Title: Gallus gallus Lysine-specific demethylase 5B (KDM5B) [Q5F3R2]

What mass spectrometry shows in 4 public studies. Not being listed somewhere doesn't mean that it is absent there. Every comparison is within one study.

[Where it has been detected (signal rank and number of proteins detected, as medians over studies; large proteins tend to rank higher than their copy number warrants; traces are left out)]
* chondrogenic micromass culture  rank 2700 of 5900 (1 study)
* midbrain  rank 3500 of 5800 (1 study)
* DT40 cells  rank 3900 of 6100 (1 study)

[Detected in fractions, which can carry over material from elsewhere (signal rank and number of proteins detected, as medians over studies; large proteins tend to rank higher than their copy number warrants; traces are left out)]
* DT40 cells, chromatin  rank 800 of 4200 (1 study)

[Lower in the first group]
* day 6 vs day 1 of chondrogenic culture — chondrogenic micromass cultures from chicken embryonic limb bud chondroprogenitor cells — 3.6× (n=3)